# Sus scrofa KTI12 chromatin associated homolog (KTI12)

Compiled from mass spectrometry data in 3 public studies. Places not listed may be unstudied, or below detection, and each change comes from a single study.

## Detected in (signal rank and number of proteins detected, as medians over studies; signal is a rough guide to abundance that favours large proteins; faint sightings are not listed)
pancreas  rank 4800 of 6900 (1 study)
pancreatic ductal organoids  rank 5300 of 8300 (1 study)

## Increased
6 months vs 0 months old, large-body Lijiang pigs, in longissimus dorsi muscle of large-body Lijiang pigs: 3.8x (n=3)
6 months vs 0 months old, small-body Lijiang pigs, in longissimus dorsi muscle of small-body Lijiang pigs: 3.5x (n=3)